Title: PF3D7_1456800 H(+)-exporting diphosphatase in Plasmodium falciparum

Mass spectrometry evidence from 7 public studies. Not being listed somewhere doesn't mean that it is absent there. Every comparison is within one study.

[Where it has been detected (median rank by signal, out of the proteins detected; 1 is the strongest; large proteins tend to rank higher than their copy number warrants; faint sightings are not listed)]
• gametocytes; #17 of 4300 (1 study)
• cultured cells; #63 of 3500 (3 studies, 17 to 130)
• asexual blood stage (Plasmodium falciparum with Homo sapiens); #83 of 5900 (1 study)
• cultured cells (Plasmodium falciparum with Homo sapiens); #630 of 2500 (1 study)
• stage V gametocytes; #650 of 2300 (1 study)

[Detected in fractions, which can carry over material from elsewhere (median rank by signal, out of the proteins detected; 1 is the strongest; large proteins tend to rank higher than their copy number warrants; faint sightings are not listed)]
• gametocytes, 25-35% sucrose fraction; #72 of 1600 (1 study)
• gametocytes, 45-60% sucrose fraction; #80 of 1700 (1 study)
• gametocytes, 35-45% sucrose fraction; #120 of 1700 (1 study)